**Oryza sativa glutathione transferase (LOC_Os10g38489)**

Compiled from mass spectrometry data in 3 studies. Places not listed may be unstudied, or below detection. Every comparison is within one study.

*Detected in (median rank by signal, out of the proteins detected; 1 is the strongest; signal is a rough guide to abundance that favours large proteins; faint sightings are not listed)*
• seedling	#620 of 4200 (1 study)
• shoot (Oryza sativa with Rhizoctonia solani)	#1600 of 4300 (1 study)
• shoot	#1900 of 4300 (1 study)
• leaf (Oryza sativa with Magnaporthe oryzae)	#1500 of 2300 (1 study)